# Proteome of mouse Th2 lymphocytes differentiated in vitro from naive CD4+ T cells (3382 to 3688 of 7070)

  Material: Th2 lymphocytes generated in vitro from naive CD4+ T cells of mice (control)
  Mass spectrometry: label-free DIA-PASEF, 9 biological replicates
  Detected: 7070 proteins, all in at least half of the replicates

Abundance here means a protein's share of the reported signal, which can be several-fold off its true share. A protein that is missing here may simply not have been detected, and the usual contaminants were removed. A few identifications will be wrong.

| Rank | Symbol | Protein id | Protein name | Share (ppm) |
| --- | --- | --- | --- | --- |
| 3382 | Dus3l | A0A0R4IZY9 | tRNA-dihydrouridine(47) synthase | 40 |
| 3383 | Ppp2r5e | Q3UZJ4 | Serine/threonine-protein phosphatase 2A 56 kDa regulatory subunit gamma isoform | 40 |
| 3384 | Kdm4a | Q8BW72 | Lysine-specific demethylase 4A | 39 |
| 3385 | Irak4 | Q3USX5 | Interleukin-1 receptor-associated kinase 4 | 39 |
| 3386 | Irf2bp1 | Q8R3Y8 | Interferon regulatory factor 2-binding protein 1 | 39 |
| 3387 | Mphosph8 | Q3TYA6 | M-phase phosphoprotein 8 | 39 |
| 3388 | Wdfy1 | E9Q4P1 | WD repeat and FYVE domain-containing protein 1 | 39 |
| 3389 | Med16 | E9QP84 | Mediator of RNA polymerase II transcription subunit 16 | 39 |
| 3390 | Exoc6 | A0A5F8MP92 | Exocyst complex component 6 | 39 |
| 3391 | Mink1 | F7AMS7 | Misshapen-like kinase 1 | 39 |
| 3392 | Gstz1 | A0A1Y7VJZ2 | Maleylacetoacetate isomerase | 39 |
| 3393 | Rala | P63321 | Ras-related protein Ral-A | 39 |
| 3394 | Mrps35 | A0A0R4J0L6 | 28S ribosomal protein S35, mitochondrial | 39 |
| 3395 | Jak2 | Q62120 | Tyrosine-protein kinase JAK2 | 39 |
| 3396 | Hddc2 | Q3SXD3 | 5'-deoxynucleotidase HDDC2 | 39 |
| 3397 | Top3b | Q9Z321 | DNA topoisomerase 3-beta-1 | 39 |
| 3398 | Mdc1 | E9QK89 | Mediator of DNA damage checkpoint protein 1 | 39 |
| 3399 | Wdr77 | Q99J09 | Methylosome protein WDR77 | 39 |
| 3400 | Mbd3 | D3YTR5 | Methyl-CpG-binding domain protein 3 | 39 |
| 3401 | Nipsnap3b | Q9CQE1 | Protein NipSnap homolog 3B | 39 |
| 3402 | Smg9 | Q9DB90 | Nonsense-mediated mRNA decay factor SMG9 | 39 |
| 3403 | Gapdhs | A0A0R4J0X7 | Glyceraldehyde-3-phosphate dehydrogenase, testis-specific | 39 |
| 3404 | Taf6 | D3Z0T0 | Transcription initiation factor TFIID subunit 6 | 39 |
| 3405 | Cbr4 | Q91VT4 | 3-oxoacyl-[acyl-carrier-protein] reductase | 39 |
| 3406 | Hirip3 | Q8BLH7 | HIRA-interacting protein 3 | 39 |
| 3407 | Stau1 | A2A5R8 | Staufen double-stranded RNA binding protein 1 | 39 |
| 3408 | Cnpy4 | Q8BQ47 | Protein canopy homolog 4 | 39 |
| 3409 | Ppp4c | P97470 | Serine/threonine-protein phosphatase 4 catalytic subunit | 39 |
| 3410 | Mphosph10 | Q810V0 | U3 small nucleolar ribonucleoprotein protein MPP10 | 39 |
| 3411 | Lrch1 | A0A2I3BQ16 | Leucine-rich repeats and calponin homology (CH) domain containing 1 | 39 |
| 3412 | Gzmg | P13366 | Granzyme G | 39 |
| 3413 | Cept1 | A0A0A6YXR0 | Choline/ethanolaminephosphotransferase 1 | 39 |
| 3414 | Pus3 | Q9JI38 | tRNA pseudouridine(38/39) synthase | 39 |
| 3415 | Pno1 | Q9CPS7 | RNA-binding protein PNO1 | 39 |
| 3416 | Hars2 | Q99KK9 | Histidine--tRNA ligase, mitochondrial | 39 |
| 3417 | Cd44 | A2APM1 | CD44 antigen | 39 |
| 3418 | Esf1 | Q3V1V3 | ESF1 homolog | 39 |
| 3419 | Haus4 | Q8BFT2 | HAUS augmin-like complex subunit 4 | 39 |
| 3420 | Csnk1g1 | A0A0U1RP94 | Casein kinase I isoform gamma-1 | 39 |
| 3421 | Phactr4 | Q501J7 | Phosphatase and actin regulator 4 | 39 |
| 3422 | Cyb5r1 | Q9DB73 | NADH-cytochrome b5 reductase 1 | 39 |
| 3423 | Zmym2 | Q9CU65 | Zinc finger MYM-type protein 2 | 39 |
| 3424 | Idh1 | O88844 | Isocitrate dehydrogenase [NADP] cytoplasmic | 39 |
| 3425 | Traf2 | P39429 | TNF receptor-associated factor 2 | 39 |
| 3426 | Dlgap5 | A0A0R4J0G7 | Disks large-associated protein 5 | 38 |
| 3427 | Naa35 | Q6PHQ8 | N-alpha-acetyltransferase 35, NatC auxiliary subunit | 38 |
| 3428 | Cyth1 | Q3TZ02 | Cytohesin-1 | 38 |
| 3429 | Map3k4 | O08648 | Mitogen-activated protein kinase kinase kinase 4 | 38 |
| 3430 | Pithd1 | Q8BWR2 | PITH domain-containing protein 1 | 38 |
| 3431 | Trp53i11 | A2AGS6 | Tumor protein p53-inducible protein 11 | 38 |
| 3432 | Carhsp1 | Q9CR86 | Calcium-regulated heat stable protein 1 | 38 |
| 3433 | Nrm | Q8VC65 | Nurim | 38 |
| 3434 | Vps16 | G3X8X7 | Vacuolar protein sorting-associated protein 16 homolog | 38 |
| 3435 | Fut8 | Q9WTS2 | Alpha-(1,6)-fucosyltransferase | 38 |
| 3436 | Nhp2 | Q9CRB2 | H/ACA ribonucleoprotein complex subunit 2 | 38 |
| 3437 | Rrm2b | D3Z2A4 | Ribonucleoside-diphosphate reductase subunit M2 B | 38 |
| 3438 | Milr1 | A0A140T8Q6 | Allergin-1 | 38 |
| 3439 | Tmem168 | Q91VX9 | Transmembrane protein 168 | 38 |
| 3440 | Carnmt1 | Q80UY1 | Carnosine N-methyltransferase | 38 |
| 3441 | Hook3 | Q8BUK6 | Protein Hook homolog 3 | 38 |
| 3442 | Pus7l | Q8CE46 | Pseudouridylate synthase PUS7L | 38 |
| 3443 | Sun1 | Q9D666 | SUN domain-containing protein 1 | 38 |
| 3444 | Brap | Q99MP8 | BRCA1-associated protein | 38 |
| 3445 | Gfpt2 | Q9Z2Z9 | Glutamine--fructose-6-phosphate aminotransferase [isomerizing] 2 | 38 |
| 3446 | Unk | Q8BL48 | RING finger protein unkempt homolog | 38 |
| 3447 | Ptp4a2 | O70274 | Protein tyrosine phosphatase type IVA 2 | 38 |
| 3448 | Babam1 | Q3UI43 | BRISC and BRCA1-A complex member 1 | 38 |
| 3449 | Notch1 | Q01705 | Neurogenic locus notch homolog protein 1 | 38 |
| 3450 | Polr1c | P52432 | DNA-directed RNA polymerases I and III subunit RPAC1 | 38 |
| 3451 | Erg28 | Q9ERY9 | Ergosterol biosynthetic protein 28 homolog | 38 |
| 3452 | Tsfm | Q9CZR8 | Elongation factor Ts, mitochondrial | 38 |
| 3453 | Wdr20 | Q3UWE6 | WD repeat domain 20 | 38 |
| 3454 | P4ha2 | Q5SX75 | Prolyl 4-hydroxylase subunit alpha-2 | 38 |
| 3455 | Fibp | Q8K2D8 | Acidic fibroblast growth factor intracellular-binding protein | 38 |
| 3456 | Lcmt1 | A0A0U1RNF2 | Leucine carboxyl methyltransferase 1 | 38 |
| 3457 | Ano6 | A0A2I3BPX3 | Anoctamin-6 | 38 |
| 3458 | Psmd9 | Q9CR00 | 26S proteasome non-ATPase regulatory subunit 9 | 38 |
| 3459 | Chp1 | P61022 | Calcineurin B homologous protein 1 | 38 |
| 3460 | Farp1 | F8VPU2 | FERM, ARHGEF and pleckstrin domain-containing protein 1 | 38 |
| 3461 | Lamp1 | P11438 | Lysosome-associated membrane glycoprotein 1 | 38 |
| 3462 | Scrn2 | Q8VCA8 | Secernin-2 | 38 |
| 3463 | Ubqln1 | Q8R317 | Ubiquilin-1 | 38 |
| 3464 | Znf330 | Q922H9 | Zinc finger protein 330 | 38 |
| 3465 | Cnot11 | Q9CWN7 | CCR4-NOT transcription complex subunit 11 | 38 |
| 3466 | Csnk1d | Q9DC28 | Casein kinase I isoform delta | 38 |
| 3467 | Yeats4 | Q9CR11 | YEATS domain-containing protein 4 | 38 |
| 3468 | Myo6 | E9PVU0 | Unconventional myosin-VI | 37 |
| 3469 | Endod1 | Q8C522 | Endonuclease domain-containing 1 protein | 37 |
| 3470 | Kin | Q8K339 | DNA/RNA-binding protein KIN17 | 37 |
| 3471 | Rpl38 | Q9JJI8 | Large ribosomal subunit protein eL38 | 37 |
| 3472 | Bles03 | Q8VD62 | UPF0696 protein C11orf68 homolog | 37 |
| 3473 | Adprs | Q8CG72 | ADP-ribosylhydrolase ARH3 | 37 |
| 3474 | Ecsit | A0A0R4J174 | Evolutionarily conserved signaling intermediate in Toll pathway, mitochondrial | 37 |
| 3475 | Bcor | Q8CGN4 | BCL-6 corepressor | 37 |
| 3476 | Cdc34 | Q8CFI2 | Ubiquitin-conjugating enzyme E2 R1 | 37 |
| 3477 | Zmiz1 | Q6P1E1 | Zinc finger MIZ domain-containing protein 1 | 37 |
| 3478 | Pi4k2a | Q2TBE6 | Phosphatidylinositol 4-kinase type 2-alpha | 37 |
| 3479 | Cox5a | P12787 | Cytochrome c oxidase subunit 5A, mitochondrial | 37 |
| 3480 | Cdc23 | A0A0R4J1W7 | Cell division cycle protein 23 homolog | 37 |
| 3481 | Eaf1 | Q9D4C5 | ELL-associated factor 1 | 37 |
| 3482 | Poglut2 | Q9JHP7 | Protein O-glucosyltransferase 2 | 37 |
| 3483 | Sap130 | A0A0R4J060 | Histone deacetylase complex subunit SAP130 | 37 |
| 3484 | Ccdc12 | Q8R344 | Coiled-coil domain-containing protein 12 | 37 |
| 3485 | Rps6ka4 | Q9Z2B9 | Ribosomal protein S6 kinase alpha-4 | 37 |
| 3486 | Sacs | E9QNY8 | Sacsin | 37 |
| 3487 | Gtf2h1 | G3X8R4 | General transcription factor IIH subunit 1 | 37 |
| 3488 | Wdr74 | Q8VCG3 | WD repeat-containing protein 74 | 37 |
| 3489 | Mob2 | A0A1B0GR18 | MOB kinase activator 2 | 37 |
| 3490 | Tgs1 | Q923W1 | Trimethylguanosine synthase | 37 |
| 3491 | Tcf25 | B2ZAC8 | Transcription factor 25 | 37 |
| 3492 | Gzme | P08884 | Granzyme E | 37 |
| 3493 | Sfxn3 | Q91V61 | Sideroflexin-3 | 37 |
| 3494 | Zc3h7a | E9PWW6 | Zinc finger CCCH type containing 7 A | 37 |
| 3495 | Lag3 | Q61790 | Lymphocyte activation gene 3 protein | 37 |
| 3496 | Mtf2 | E9QAD3 | Metal-response element-binding transcription factor 2 | 37 |
| 3497 | Prkd2 | Q8BZ03 | Serine/threonine-protein kinase D2 | 37 |
| 3498 | Wdr59 | A0A1D5RLJ8 | GATOR complex protein WDR59 | 37 |
| 3499 | Rbm45 | Q8BHN5 | RNA-binding protein 45 | 37 |
| 3500 | Klhl25 | Q8R2P1 | Kelch-like protein 25 | 37 |
| 3501 | Traf1 | P39428 | TNF receptor-associated factor 1 | 37 |
| 3502 | Pinx1 | Q9CZX5 | PIN2/TERF1-interacting telomerase inhibitor 1 | 37 |
| 3503 | Get3 | O54984 | ATPase GET3 | 36 |
| 3504 | Mark3 | A0A1Y7VNZ6 | Serine/threonine-protein kinase MARK2 | 36 |
| 3505 | Rpf1 | Q7TND5 | Ribosome production factor 1 | 36 |
| 3506 | Rptor | A2ACM0 | Regulatory-associated protein of mTOR | 36 |
| 3507 | Msra | Q9D6Y7 | Mitochondrial peptide methionine sulfoxide reductase | 36 |
| 3508 | Mpp1 | A2AN84 | 55 kDa erythrocyte membrane protein | 36 |
| 3509 | Prcc | Q9EQC8 | Papillary Renal Cell carcinoma (Translocation-associated) | 36 |
| 3510 | Taf5l | Q91WQ5 | TAF5-like RNA polymerase II p300/CBP-associated factor-associated factor 65 kDa subunit 5L | 36 |
| 3511 | Iqgap3 | F8VQ29 | IQ motif containing GTPase activating protein 3 | 36 |
| 3512 | Spin1 | Q61142 | Spindlin-1 | 36 |
| 3513 | Myo1e | E9Q634 | Unconventional myosin-Ie | 36 |
| 3514 | Rab27a | Q9ERI2 | Ras-related protein Rab-27A | 36 |
| 3515 | Ndufs3 | Q9DCT2 | NADH dehydrogenase [ubiquinone] iron-sulfur protein 3, mitochondrial | 36 |
| 3516 | Il2rg | P34902 | Cytokine receptor common subunit gamma | 36 |
| 3517 | Stx11 | Q3U5V8 | Syntaxin-11 | 36 |
| 3518 | Srek1ip1 | Q4V9W2 | Protein SREK1IP1 | 36 |
| 3519 | Ccdc51 | Q3URS9 | Mitochondrial potassium channel | 36 |
| 3520 | Faim | A0A087WRH2 | Fas apoptotic inhibitory molecule 1 | 36 |
| 3521 | Sap30bp | Q02614 | SAP30-binding protein | 36 |
| 3522 | Ranbp10 | A0A0R4J0G4 | Ran-binding protein 10 | 36 |
| 3523 | Nars2 | Q8BGV0 | Asparaginyl-tRNA synthetase | 36 |
| 3524 | Dync1li2 | A0A1D5RMC1 | Cytoplasmic dynein 1 light intermediate chain 1 | 36 |
| 3525 | Mrpl19 | Q9D338 | Large ribosomal subunit protein bL19m | 36 |
| 3526 | Pcyox1l | Q8C7K6 | Prenylcysteine oxidase 1-like | 36 |
| 3527 | Phf8 | Q80TJ7 | Histone lysine demethylase PHF8 | 36 |
| 3528 | Pcif1 | P59114 | mRNA (2'-O-methyladenosine-N(6)-)-methyltransferase | 36 |
| 3529 | Slc12a4 | F8WIJ0 | Solute carrier family 12 member 4 | 36 |
| 3530 | Tent4b | E9QJT6 | Terminal nucleotidyltransferase 4B | 36 |
| 3531 | Letmd1 | Q924L1 | LETM1 domain-containing protein 1 | 36 |
| 3532 | Actr8 | Q8R2S9 | Actin-related protein 8 | 36 |
| 3533 | Trappc9 | Q3U0M1 | Trafficking protein particle complex subunit 9 | 36 |
| 3534 | Ddx51 | Q6P9R1 | ATP-dependent RNA helicase DDX51 | 36 |
| 3535 | Bnip1 | Q6QD59 | Vesicle transport protein SEC20 | 36 |
| 3536 | Cmss1 | Q9CZT6 | Protein CMSS1 | 36 |
| 3537 | Fam111a | Q9D2L9 | Serine protease FAM111A | 36 |
| 3538 | Gtf2e2 | Q9D902 | General transcription factor IIE subunit 2 | 36 |
| 3539 | Lyrm4 | Q8K215 | LYR motif-containing protein 4 | 36 |
| 3540 | Pphln1 | G3X959 | Periphilin-1 | 36 |
| 3541 | Mrpl40 | D3Z7C0 | 39S ribosomal protein L40, mitochondrial | 36 |
| 3542 | Trim12c | D3Z3L3 | Tripartite motif-containing 12C | 36 |
| 3543 | Lclat1 | A0A3B2WDB3 | Lysocardiolipin acyltransferase 1 | 36 |
| 3544 | Gle1 | Q8R322 | mRNA export factor GLE1 | 36 |
| 3545 | Kdm6a | A0A286YD05 | Lysine-specific demethylase 6A | 36 |
| 3546 | Ctu1 | Q99J10 | Cytoplasmic tRNA 2-thiolation protein 1 | 36 |
| 3547 | Tbc1d10b | Q8BHL3 | TBC1 domain family member 10B | 36 |
| 3548 | Armc1 | Q9D7A8 | Armadillo repeat-containing protein 1 | 36 |
| 3549 | Melk | Q61846 | Maternal embryonic leucine zipper kinase | 36 |
| 3550 | Klf13 | Q9JJZ6 | Krueppel-like factor 13 | 35 |
| 3551 | Hdac4 | Q6NZM9 | Histone deacetylase 4 | 35 |
| 3552 | Dnajc21 | E9Q8D0 | DnaJ homolog subfamily C member 21 | 35 |
| 3553 | Tox4 | Q8BU11 | TOX high mobility group box family member 4 | 35 |
| 3554 | Vps33a | Q9D2N9 | Vacuolar protein sorting-associated protein 33A | 35 |
| 3555 | Q8C5K5 | Q8C5K5 | Uncharacterized protein CXorf38 homolog | 35 |
| 3556 | Ifitm3 | Q9CQW9 | Interferon-induced transmembrane protein 3 | 35 |
| 3557 | Qrich1 | G3X8R5 | Transcriptional regulator QRICH1 | 35 |
| 3558 | Sytl1 | A2AE94 | Synaptotagmin-like protein 1 | 35 |
| 3559 | Nmnat1 | Q9EPA7 | Nicotinamide/nicotinic acid mononucleotide adenylyltransferase 1 | 35 |
| 3560 | Ly75 | A2AW86 | Lymphocyte antigen 75 | 35 |
| 3561 | Osgep | A0A0R4J1Y3 | tRNA N6-adenosine threonylcarbamoyltransferase | 35 |
| 3562 | Ttk | P35761 | Dual specificity protein kinase TTK | 35 |
| 3563 | Orc3 | Q9JK30 | Origin recognition complex subunit 3 | 35 |
| 3564 | Gigyf1 | Q99MR1 | GRB10-interacting GYF protein 1 | 35 |
| 3565 | Dhx33 | Q80VY9 | ATP-dependent RNA helicase DHX33 | 35 |
| 3566 | Mrpl33 | Q9CQP0 | Large ribosomal subunit protein bL33m | 35 |
| 3567 | Isg20l2 | A0A0R4J0R3 | Interferon-stimulated 20 kDa exonuclease-like 2 | 35 |
| 3568 | Rfx1 | A0A1B0GRV3 | MHC class II regulatory factor RFX1 | 35 |
| 3569 | Tor1b | Q9ER41 | Torsin-1B | 35 |
| 3570 | Stk17b | Q8BG48 | Serine/threonine-protein kinase 17B | 35 |
| 3571 | Ibtk | Q6ZPR6 | Inhibitor of Bruton tyrosine kinase | 35 |
| 3572 | Sfr1 | Q8BP27 | Swi5-dependent recombination DNA repair protein 1 homolog | 35 |
| 3573 | Flot2 | Q5SS83 | Flotillin-2 | 35 |
| 3574 | Fto | Q8BGW1 | Alpha-ketoglutarate-dependent dioxygenase FTO | 35 |
| 3575 | Runx3 | Q64131 | Runt-related transcription factor 3 | 35 |
| 3576 | Nebl | Q9DC07 | LIM zinc-binding domain-containing Nebulette | 35 |
| 3577 | Sugp1 | Q8CH02 | SURP and G-patch domain-containing protein 1 | 35 |
| 3578 | Adap1 | E9PY16 | ArfGAP with dual PH domains 1 | 35 |
| 3579 | Dalrd3 | Q6PJN8 | DALR anticodon-binding domain-containing protein 3 | 35 |
| 3580 | Ltv1 | Q6NSQ7 | Protein LTV1 homolog | 35 |
| 3581 | Ezh1 | A0A0R4J1C0 | Histone-lysine N-methyltransferase EZH2 | 35 |
| 3582 | Mrps28 | Q9CY16 | Small ribosomal subunit protein bS1m | 35 |
| 3583 | Zdbf2 | A0A6I8MWW6 | DBF4-type zinc finger-containing protein 2 homolog | 35 |
| 3584 | Tp53bp1 | P70399 | TP53-binding protein 1 | 35 |
| 3585 | Herc2 | Q4U2R1 | E3 ubiquitin-protein ligase HERC2 | 35 |
| 3586 | Tcf20 | Q9EPQ8 | Transcription factor 20 | 35 |
| 3587 | Cdc123 | Q8CII2 | Translation initiation factor eIF2 assembly protein | 35 |
| 3588 | Mcl1 | P97287 | Induced myeloid leukemia cell differentiation protein Mcl-1 homolog | 35 |
| 3589 | Vmp1 | Q99KU0 | Vacuole membrane protein 1 | 35 |
| 3590 | Pygm | Q9WUB3 | Glycogen phosphorylase, muscle form | 34 |
| 3591 | Exosc7 | Q9D0M0 | Exosome complex exonuclease RRP42 | 34 |
| 3592 | Tdrd3 | Q91W18 | Tudor domain-containing protein 3 | 34 |
| 3593 | Gclm | O09172 | Glutamate--cysteine ligase regulatory subunit | 34 |
| 3594 | Gemin8 | Q8BHE1 | Gem-associated protein 8 | 34 |
| 3595 | Hikeshi | Q9DD02 | Protein Hikeshi | 34 |
| 3596 | Atp9b | A0A286YCV0 | Probable phospholipid-transporting ATPase IIB | 34 |
| 3597 | P10404 | P10404 | MLV-related proviral Env polyprotein | 34 |
| 3598 | Mtmr12 | Q80TA6 | Myotubularin-related protein 12 | 34 |
| 3599 | Atg16l1 | Q8C0J2 | Autophagy-related protein 16-1 | 34 |
| 3600 | Ptgr3 | Q8BGC4 | Prostaglandin reductase-3 | 34 |
| 3601 | Cdca5 | Q9CPY3 | Sororin | 34 |
| 3602 | Dennd11 | Q3UHG7 | DENN domain-containing protein 11 | 34 |
| 3603 | Kctd12 | A0A0R4J2B2 | BTB/POZ domain-containing protein KCTD12 | 34 |
| 3604 | Gcc1 | Q9D4H2 | GRIP and coiled-coil domain-containing protein 1 | 34 |
| 3605 | Sirt7 | Q8BKJ9 | NAD-dependent protein deacetylase sirtuin-7 | 34 |
| 3606 | Zfpl1 | A0A494B9Y9 | Zinc finger protein-like 1 | 34 |
| 3607 | Utp23 | Q9CX11 | rRNA-processing protein UTP23 homolog | 34 |
| 3608 | Gtf3c3 | Q3TMP1 | General transcription factor IIIC, polypeptide 3 | 34 |
| 3609 | Rap2c | Q8BU31 | Ras-related protein Rap-2c | 34 |
| 3610 | Bak1 | O08734 | Bcl-2 homologous antagonist/killer | 34 |
| 3611 | Lmf1 | Q3U3R4 | Lipase maturation factor 1 | 34 |
| 3612 | Limd1 | Q9QXD8 | LIM domain-containing protein 1 | 34 |
| 3613 | Krt19 | P19001 | Keratin, type I cytoskeletal 19 | 34 |
| 3614 | Hira | Q61666 | Protein HIRA | 34 |
| 3615 | Hectd4 | E9Q2E4 | HECT domain E3 ubiquitin protein ligase 4 | 34 |
| 3616 | Sgo1 | Q9CXH7 | Shugoshin 1 | 34 |
| 3617 | Agl | F8VPN4 | Glycogen debranching enzyme | 34 |
| 3618 | Relch | E9QM90 | RAB11-binding protein RELCH | 34 |
| 3619 | Sbno2 | A0A1W2P7W8 | Protein strawberry notch homolog 2 | 34 |
| 3620 | Mttp | O08601 | Microsomal triglyceride transfer protein large subunit | 34 |
| 3621 | Slc38a1 | Q8K2P7 | Sodium-coupled neutral amino acid symporter 1 | 34 |
| 3622 | Fbxo3 | Q9DC63 | F-box only protein 3 | 34 |
| 3623 | Vps26a | P40336 | Vacuolar protein sorting-associated protein 26A | 34 |
| 3624 | Aup1 | P70295 | Lipid droplet-regulating VLDL assembly factor AUP1 | 34 |
| 3625 | Knop1 | H7BX94 | Lysine-rich nucleolar protein 1 | 34 |
| 3626 | Coq9 | F6SFF5 | Ubiquinone biosynthesis protein COQ9, mitochondrial | 34 |
| 3627 | Ypel5 | P62700 | Protein yippee-like 5 | 34 |
| 3628 | Avil | O88398 | Advillin | 34 |
| 3629 | Scamp2 | A0A1L1SUU4 | Secretory carrier-associated membrane protein 2 | 33 |
| 3630 | Rabep1 | O35551 | Rab GTPase-binding effector protein 1 | 33 |
| 3631 | Pdpr | Q7TSQ8 | Pyruvate dehydrogenase phosphatase regulatory subunit, mitochondrial | 33 |
| 3632 | Pole2 | A0A1Y7VN66 | DNA polymerase epsilon subunit 2 | 33 |
| 3633 | Ubqln4 | Q99NB8 | Ubiquilin-4 | 33 |
| 3634 | Tex30 | Q3TUU5 | Testis-expressed protein 30 | 33 |
| 3635 | Rnpc3 | Q3UZ01 | RNA-binding region-containing protein 3 | 33 |
| 3636 | Kdm4c | Q8VCD7 | Lysine-specific demethylase 4C | 33 |
| 3637 | Cib1 | A0A0U1RPF3 | Calcium and integrin-binding protein 1 | 33 |
| 3638 | Lsm11 | Q8BUV6 | U7 snRNA-associated Sm-like protein LSm11 | 33 |
| 3639 | Snapin | Q9Z266 | SNARE-associated protein Snapin | 33 |
| 3640 | Ugdh | O70475 | UDP-glucose 6-dehydrogenase | 33 |
| 3641 | Dpy19l3 | Q71B07 | Protein C-mannosyl-transferase DPY19L3 | 33 |
| 3642 | Plekha2 | Q9ERS5 | Pleckstrin homology domain-containing family A member 2 | 33 |
| 3643 | Rab5a | Q9CQD1 | Ras-related protein Rab-5A | 33 |
| 3644 | Uba5 | Q8VE47 | Ubiquitin-like modifier-activating enzyme 5 | 33 |
| 3645 | Cdc20 | Q9JJ66 | Cell division cycle protein 20 homolog | 33 |
| 3646 | Hsdl1 | Q8BTX9 | Inactive hydroxysteroid dehydrogenase-like protein 1 | 33 |
| 3647 | Cryzl1 | D3YZD6 | Quinone oxidoreductase-like protein 1 | 33 |
| 3648 | Pank2 | Q7M753 | Pantothenate kinase 2, mitochondrial | 33 |
| 3649 | Cbx4 | O55187 | E3 SUMO-protein ligase CBX4 | 33 |
| 3650 | Phax | G5E8V8 | Phosphorylated adapter RNA export protein | 33 |
| 3651 | Zc3h7b | F8VPP8 | Zinc finger CCCH type containing 7B | 33 |
| 3652 | Tspo | A0A140LIU9 | Translocator protein | 33 |
| 3653 | Brd8 | D3YZC7 | Bromodomain-containing protein 8 | 33 |
| 3654 | Smarcad1 | Q04692 | SWI/SNF-related matrix-associated actin-dependent regulator of chromatin subfamily A containing DEAD/H box 1 | 33 |
| 3655 | Aars2 | Q14CH7 | Alanine--tRNA ligase, mitochondrial | 33 |
| 3656 | Tbc1d22b | Q80VE5 | TBC1 domain family, member 22B | 33 |
| 3657 | Adpgk | A0A1L1SSF2 | ADP-dependent glucokinase | 33 |
| 3658 | Usp36 | B1AQJ2 | Ubiquitin carboxyl-terminal hydrolase 36 | 33 |
| 3659 | Atp6v0d1 | P51863 | V-type proton ATPase subunit d 1 | 33 |
| 3660 | Nufip1 | Q9QXX8 | FMR1-interacting protein NUFIP1 | 33 |
| 3661 | Znf598 | Q80YR4 | E3 ubiquitin-protein ligase ZNF598 | 33 |
| 3662 | Kdm5a | Q3UXZ9 | Lysine-specific demethylase 5A | 33 |
| 3663 | Pdp2 | Q504M2 | [Pyruvate dehydrogenase [acetyl-transferring]]-phosphatase 2, mitochondrial | 33 |
| 3664 | Timm10 | P62073 | Mitochondrial import inner membrane translocase subunit Tim10 | 33 |
| 3665 | Tssc4 | Q9JHE7 | U5 small nuclear ribonucleoprotein TSSC4 | 33 |
| 3666 | Slfn1 | Q9Z0I7 | Schlafen family member 1 | 33 |
| 3667 | Nudt9 | Q8BVU5 | ADP-ribose pyrophosphatase, mitochondrial | 33 |
| 3668 | Tor1a | Q9ER39 | Torsin-1A | 33 |
| 3669 | Pdxp | P60487 | Chronophin | 33 |
| 3670 | Cdc45 | F8WJ72 | Cell division control protein 45 homolog | 33 |
| 3671 | Mpp7 | G5E8S8 | MAGUK p55 subfamily member 7 | 33 |
| 3672 | Sema4b | Q62179 | Semaphorin-4B | 33 |
| 3673 | Dsn1 | Q9CYC5 | Kinetochore-associated protein DSN1 homolog | 33 |
| 3674 | Phf2 | Q9WTU0 | Lysine-specific demethylase PHF2 | 33 |
| 3675 | Cdyl | Q9WTK2 | Chromodomain Y-like protein | 33 |
| 3676 | Cst7 | O89098 | Cystatin-F | 32 |
| 3677 | Wdtc1 | Q80ZK9 | WD and tetratricopeptide repeats protein 1 | 32 |
| 3678 | Ttc7a | Q8BGB2 | Tetratricopeptide repeat protein 7A | 32 |
| 3679 | Vps41 | Q5KU39 | Vacuolar protein sorting-associated protein 41 homolog | 32 |
| 3680 | Acot2 | Q9QYR9 | Acyl-coenzyme A thioesterase 2, mitochondrial | 32 |
| 3681 | Trim56 | A0A0R4J0Q6 | Tripartite motif-containing 56 | 32 |
| 3682 | Hsdl2 | Q2TPA8 | Hydroxysteroid dehydrogenase-like protein 2 | 32 |
| 3683 | Dgcr8 | Q9EQM6 | Microprocessor complex subunit DGCR8 | 32 |
| 3684 | Taf12 | E9QNT5 | Transcription initiation factor TFIID subunit 12 | 32 |
| 3685 | Slamf1 | Q9QUM4 | Signaling lymphocytic activation molecule | 32 |
| 3686 | Spdl1 | Q923A2 | Protein Spindly | 32 |
| 3687 | Ncdn | Q9Z0E0 | Neurochondrin | 32 |
| 3688 | Mmut | P16332 | Methylmalonyl-CoA mutase, mitochondrial | 32 |